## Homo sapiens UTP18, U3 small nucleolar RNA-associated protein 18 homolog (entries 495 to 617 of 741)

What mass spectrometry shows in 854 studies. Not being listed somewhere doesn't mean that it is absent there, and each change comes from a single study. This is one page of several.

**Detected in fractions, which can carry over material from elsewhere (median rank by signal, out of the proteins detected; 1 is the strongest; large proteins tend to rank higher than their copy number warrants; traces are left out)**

• SU-DHL-5 cells, chromatin; #410 of 3400 (1 study)
• HEK293 cells, Sarkosyl-soluble fraction; #450 of 3300 (1 study)
• foreskin fibroblasts, nucleus; #520 of 4500 (1 study)
• H1299 cells, nuclear inclusions; #460 of 3300 (1 study)
• HCT116 cells, nucleoli; #250 of 970 (1 study)
• Huh7 cells, nucleus; #540 of 4200 (1 study)
• HEK293F cells, nucleus; #600 of 5100 (1 study)
• RPE1 cells, chromatin; #620 of 4600 (1 study)
• HCT116 cells, nucleus; #600 of 3500 (3 studies, 290 to 990)
• HEK293T cells, microsomes; #760 of 5600 (1 study)
• NCI-H358 tumoroids, extracellular matrix extract; #540 of 2500 (1 study)
• fibroblasts, nucleus; #940 of 6600 (1 study)
• fibroblasts, nucleus (Homo sapiens with Murine respirovirus); #940 of 6600 (1 study)
• iPSC-derived cardiac fibroblast matrix, decellularized extracellular matrix; #890 of 5700 (1 study)
• HEK293 cells, nucleoplasm; #740 of 3400 (1 study)
• U2OS cells, nucleus; #780 of 3100 (1 study)
• HAP1 cells, nucleus; #690 of 2400 (1 study)
• naive pluripotent stem cells, chromatin; #1200 of 5600 (1 study)
• MDA-MB-231 cells, nucleus; #1100 of 4600 (1 study)
• BEAS-2B cells, nucleus; #1100 of 3600 (1 study)
• metastatic melanoma tissue, extracellular vesicles; #1800 of 6000 (1 study)
• glioblastoma cells, mitochondria-associated membranes; #2000 of 7500 (1 study)
• engineered vascular tissue, ECM-enriched extract (guanidine); #2200 of 7800 (1 study)

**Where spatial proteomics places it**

• nucleus; U2OS cells, NCI-H1568 cells, NCI-H1975 cells, NCI-H2009 cells, NCI-H727 cells, Flp-In 293 cells, iNeurons
• nucleolus; HEK293 cells, THP-1 cells, HCT116 cells
• nucleus, including nucleolus; HCC827 cells, MCF7 cells, NCI-H322 cells, U251 cells

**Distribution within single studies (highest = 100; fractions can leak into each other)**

• HCC1599 cells 100, HCC2157 cells 90, MDA-MB-231 cells 79, MDA-MB-468 cells 76, down to MDA-MB-453 cells 57
• induced pluripotent stem cells 100, embryoid bodies 78, foreskin fibroblasts 44
• HEL92.1.7 cells 100, U-937 cells 98, SIG-M5 cells 92, PLB-985 cells 87, down to MM1 cells 38
• KYSE-270 cells 100, SU.86.86 cells 93, TT cells 36, COR-L24 cells 23
• induced pluripotent stem cells 100, iPSC-derived endothelial cells 17, HUVEC 13
• HCT116 cells 100, HEK293T cells 79, U2OS cells 66, RPE1 cells 47
• HepG2 cells 100, HuH-1 cells 78, PLC/PRF/5 cells 76, Huh7 cells 74, down to SNU-387 cells 12
• MIA PaCa-2 cells 100, Panc 10.05 cells 52, PANC-1 cells 50, AsPC-1 cells 43, down to HPAC cells 32
• HepG2 cells 100, HuH-1 cells 79, PLC/PRF/5 cells 76, Huh7 cells 74, down to SNU-387 cells 12
• ES-2 cells 100, A2780 cells 87, IGROV1 cells 77, NIH:OVCAR-3 cells 64, down to KURAMOCHI cells 30
• fractions of neural stem cells: nucleus 100, cytosol 24, whole 21
• fractions of MDA-MB-231 cells: small extracellular vesicles 100, blebbisomes 28, large extracellular vesicles 27

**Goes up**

• EBV infection (2 days) vs uninfected, in primary B cells isolated from human peripheral blood and cultured: 1.7x (n=3)
• EBV infection (4 days) vs uninfected, in primary B cells isolated from human peripheral blood and cultured: 1.9x (n=3)
• EBV infection (7 days) vs uninfected, in primary B cells isolated from human peripheral blood and cultured: 1.6x (n=3)
• EBV infection (14 days) vs uninfected, in primary B cells isolated from human peripheral blood and cultured: 1.4x (n=3)
• 96 h after BCR stimulation vs before stimulation, in primary chronic lymphocytic leukemia B cells from peripheral blood of patients, cultured ex vivo: 1.5x (n=6)
• colorectal cancer tumor vs adjacent normal tissue, in colon tissue from colorectal cancer patients: 1.9x (n=45)
• active eosinophilic esophagitis vs controls without active disease, in esophageal biopsies from people: 2x (n=15)
• invasive carcinoma vs FOXJ1-negative epithelium, in laser-microdissected epithelial cells from human fallopian tube lesions and high-grade serous carcinoma: 1.8x (n=6)
• MG132 vs DMSO in complete medium, in human HEK293T cells: 1.8x (n=4)
• HCMV infection (72 h) vs mock, in wild-type cells, in human HFF-1 foreskin fibroblasts: 2.3x (n=4)
• HCMV infection (48 h) vs mock, in ZAP knockout cells, in human HFF-1 foreskin fibroblasts: 2x (n=4)
• HCMV infection (72 h) vs mock, in ZAP knockout cells, in human HFF-1 foreskin fibroblasts: 1.8x (n=4)
• MERS-CoV infection (24 h) vs mock, in human Huh7 hepatoma cells: 1.4x (n=3)
• iPSC 201B7 vs parental dermal fibroblasts, in human induced pluripotent stem cells 201B7 vs human dermal fibroblasts HDF1388 in culture: 3.8x (n=3)
• lesional psoriasis skin vs healthy control skin, in laser-microdissected inner epidermis (excluding stratum corneum) of human skin biopsies: 1.6x (n=8)
• hepatocellular carcinoma tumor vs adjacent non-tumorous liver, in immune cell-depleted cell pellets (tumor, hepatocyte and stromal cells) from liver tissue of patients with hepatocellular carcinoma: 1.7x (n=29)
• stimulation (anti-CD3/CD28, IL-12, IL-18, 18 h) vs IL-2 only, in IL-2 expanded human MAIT cells isolated from blood and cultured: 1.8x (n=4)
• FGF2 (24 h) vs control, in human MCF-7 breast cancer cells: quantified only in FGF2 24 h (n=3)
• FGF4 (24 h) vs control, in human MCF-7 breast cancer cells: quantified only in FGF4 24 h (n=3)
• CPYPP (10 µM, 24 h) vs untreated, in human MDA-MB-435 cells: 1.5x (n=2)
• Zika virus Pf13 (48 h) vs mock-infected, in human primary myoblasts from quadriceps muscle: quantified only in Pf13 48 h (n=3)
• ALKAL2 with lorlatinib vs ALKAL2 alone, 24 h, in human NB1 neuroblastoma cells: 1.3x (n=2)
• PRLX-93936 (500 nM, 10 h) vs DMSO, in human PANC-1 pancreatic cancer cells: 1.7x (n=3)
• signet ring carcinoma cells vs non-cancerous epithelial cells, in laser-microdissected cells from formalin-fixed prostate tissue of a patient with signet ring cell carcinoma: 2.1x (n=3)
• 12 h after enzymatic dissociation vs undissociated monolayer, in human induced pluripotent stem cell-derived retinal pigment epithelium monolayers: 1.5x (n=3)
• 48 h after enzymatic dissociation vs undissociated monolayer, in human induced pluripotent stem cell-derived retinal pigment epithelium monolayers: 1.5x (n=3)
• TBXT-inhibiting DARPin D4 vs control DARPin E3_5, both with non-targeting sgRNA, in human UM-Chor1 chordoma cells expressing Cas9: 1.7x (n=3)

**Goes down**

• 22Rv1 prostate cancer cells vs benign RWPE-1 cells, both in MEM, in human 22Rv1 prostate cancer cells vs human RWPE-1 benign prostate epithelial cells: 2.6x (n=3)
• PR8 virus with NS1 F103/M106 infection vs mock, in human A549 cells: 1.6x (n=6)
• 24 h after induction vs uninduced, both DMSO vehicle, in chromatin fraction of human BLaER1 cells: 2.5x (n=3)
• prototypic OROV BeAn infection vs mock, in brain organoids derived from human induced pluripotent stem cells: quantified only in Mock (n=3)
• BT-549 triple-negative breast cancer cells vs non-tumorigenic MCF-10A cells, in human BT-549 breast cancer cells vs human MCF-10A breast epithelial cells: 1.9x (n=9)
• day 43 vs day 0 of differentiation, in human cerebral organoids derived from stem cells: 2.4x (n=4)
• day 70 vs day 0 of differentiation, in human cerebral organoids derived from stem cells: 3.3x (n=4)
• day 120 vs day 0 of differentiation, in human cerebral organoids derived from stem cells: 3.7x (n=4)
• differentiated cells vs stem cells, in differentiated epithelial cells of human colon organoids grown in vitro vs stem cells of human colon organoids grown in vitro: 1.6x (n=3)
• 1% O2 vs 20% O2 for 7 days, in primary human coronary artery endothelial cells cultured for 7 days: 1.5x (n=5)
• cortical organoids (IDMA medium) vs undifferentiated iPSCs, in 10-week cortical organoids differentiated from human induced pluripotent stem cells vs human induced pluripotent stem cells (UCLiOO017-A-1 line): 11x (n=3)
• cortical organoids (BrainPhys medium) vs undifferentiated iPSCs, in 10-week cortical organoids differentiated from human induced pluripotent stem cells vs human induced pluripotent stem cells (UCLiOO017-A-1 line): 16x (n=3)
• covalent PIN1 inhibitor CL41 vs DMSO, in cultured human cells: 1.4x (n=2)
• 14 days of differentiation (PBS) vs undifferentiated, in human neural stem cells differentiated in culture for 14 days vs human neural stem cells in culture: 2.1x (n=3)
• embryoid body differentiation vs undifferentiated stem cells, in embryoid bodies differentiated from human HS980 embryonic stem cells vs human HS980 embryonic stem cells: 1.5x (n=3)
• orthochromatic stage vs polychromatophilic stage, in FACS-sorted erythroid cells from in vitro differentiation of human CD34+ hematopoietic stem and progenitor cells: 2.2x (n=4)
• doxycycline-induced EWSR1-FLI1 knockdown vs untreated, in human EW-7 Ewing sarcoma cells with doxycycline-inducible EWSR1-FLI1 shRNA: 2x (n=3)
• TGFB1 (10 ng/mL, 48 h) vs untreated, in human HCCLM3 hepatocellular carcinoma cells: 1.5x (n=3)
• Httex1 72Q vs Httex1 16Q, in urea-soluble insoluble fraction of human HEK293 cells transfected with huntingtin exon 1 constructs: 1.6x (n=3)
• AAV5 triple transfection (72 h) vs mock transfection, in human FreeStyle 293-F (HEK293) suspension cells: 2.3x (n=3)
• chronic heat stress 39 °C for 4 days vs 37 °C, Hsp90α knockout, in human HEK293T cells: 2.1x (n=3)
• chronic heat stress 39 °C for 4 days vs 37 °C, Hsp90β knockout, in human HEK293T cells: 1.8x (n=3)
• TSPAN2 overexpression vs CD63 overexpression, in extracellular vesicles from human HEK-293T cells: 1.6x (n=3)
• cysteine-free medium vs complete medium (24 h), in human HEK293T cells: 1.9x (n=4)
• 14 days on 2D polystyrene vs day 0, in CD34-positive hematopoietic stem cells from mobilized peripheral blood of healthy donors, expanded in vitro: 1.6x (n=4)
• 14 days on 3D PDMS scaffolds vs day 0, in CD34-positive hematopoietic stem cells from mobilized peripheral blood of healthy donors, expanded in vitro: 1.5x (n=4)
• day 11 vs day 7 of culture, in human hematopoietic stem cells cultured ex vivo: 2.8x (n=4)
• miR-940 overexpression vs control pre-miR transfection, in human HT-1080 fibrosarcoma cells: 1.5x (n=4)
• Zika virus infection vs mock, in empty-vector control cells, in human Huh7.5 hepatoma cells transduced with lentivirus: 2.2x (n=4)
• dengue virus 2 infection vs mock, in empty-vector control cells, in human Huh7.5 hepatoma cells transduced with lentivirus: 2.8x (n=5)
• day 7 vs day 0 of differentiation, in human imBMEP-A immortalized bone marrow erythroid progenitor cells: 6.7x (n=8)
• DMAG-17 (3 days) vs untreated, in proliferative early-passage human IMR90 lung fibroblasts: 2.2x (n=3)
• induced hepatocytes vs iPSCs, both control, in induced hepatocytes differentiated from human iPSCs in culture vs human induced pluripotent stem cells: 3.5x (n=5)
• Ngn2-induced neurons (18 days) vs hiPSCs, in human hiPSC-derived Ngn2-induced neurons vs human hiPSCs: 6.1x (n=2)
• differentiation time point 10 vs time point 1, in human iPSC-derived NGN2-induced glutamatergic neurons: 3.7x (n=2)
• day 1 vs day 0 of neuronal differentiation, in H9 human embryonic stem cells differentiating into induced neurons by NGN2 induction: 1.8x (n=2)
• day 2 vs day 0 of neuronal differentiation, in H9 human embryonic stem cells differentiating into induced neurons by NGN2 induction: 2.3x (n=2)
• day 4 vs day 0 of neuronal differentiation, in H9 human embryonic stem cells differentiating into induced neurons by NGN2 induction: 2.7x (n=2)
• day 6 vs day 0 of neuronal differentiation, in H9 human embryonic stem cells differentiating into induced neurons by NGN2 induction: 3.1x (n=2); this study has 3 more such comparisons
• day 7 of neuronal induction vs undifferentiated iPSCs, in human iPSC-derived cells carrying doxycycline-inducible NGN2, cultured feeder-free: 2.9x (n=3)
• day 14 of neuronal induction vs undifferentiated iPSCs, in human iPSC-derived cells carrying doxycycline-inducible NGN2, cultured feeder-free: 2.8x (n=3)
• day 60 vs day 5 of maturation, cTnC D65A mutant, in human iPSC-derived cardiomyocytes: 4.7x (n=3)
• iPSC-derived endothelial cells (day 21) vs undifferentiated iPSCs, in human iPSC-derived endothelial cells vs human induced pluripotent stem cells: 4.7x (n=3)
• day 17 of differentiation vs day 0, in human induced pluripotent stem cells differentiated into keratinocytes in culture: 3.2x (n=5)
• day 7 of neuronal differentiation vs undifferentiated iPSCs, in human KOLF2.1J iPSCs differentiated into neurons in culture: 2x (n=5)
• day 10 of neuronal differentiation vs undifferentiated iPSCs, in human KOLF2.1J iPSCs differentiated into neurons in culture: 4.2x (n=5)
• day 14 of neuronal differentiation vs undifferentiated iPSCs, in human KOLF2.1J iPSCs differentiated into neurons in culture: 5.5x (n=5)
• day 21 of neuronal differentiation vs undifferentiated iPSCs, in human KOLF2.1J iPSCs differentiated into neurons in culture: 5.7x (n=5)
• day 28 of neuronal differentiation vs undifferentiated iPSCs, in human KOLF2.1J iPSCs differentiated into neurons in culture: 3.9x (n=5)
• day 3 vs day 0 of doxycycline-induced NGN3 differentiation, in human NGN3-inducible iPSC-derived neurons (NGN3m line) differentiated in culture: 1.7x (n=3)
• day 13 of differentiation vs day 0 iPSCs, in human Ff-I01 iPSCs differentiated into hepatocyte-like cells in 2D culture: 1.6x (n=3)
• day 17 of differentiation vs day 0 iPSCs, in human Ff-I01 iPSCs differentiated into hepatocyte-like cells in 2D culture: 1.8x (n=2)
• day 21 of differentiation vs day 0 iPSCs, in human Ff-I01 iPSCs differentiated into hepatocyte-like cells in 2D culture: 2.6x (n=3)
• basal-out suspension culture vs Matrigel culture, both in differentiation medium for 6 days, in human jejunal enteroids derived from adult stem cells: 1.8x (n=4)
• apical-out suspension culture vs Matrigel culture, both in differentiation medium for 6 days, in human jejunal enteroids derived from adult stem cells: 5x (n=4)
• ATP6V1E1 knockdown vs non-targeting control, in lysosomes isolated by Lyso-IP from human K562 CRISPRi cells (total lysosomal extract): 1.3x (n=3)
• LNCaP prostate cancer cells vs benign RWPE-1 cells, both in MEM, in human LNCaP prostate cancer cells vs human RWPE-1 benign prostate epithelial cells: 2.1x (n=3)
• 10 nM R1881 vs ethanol vehicle, in human LNCaP cells grown in charcoal-stripped serum medium: 1.5x (n=3)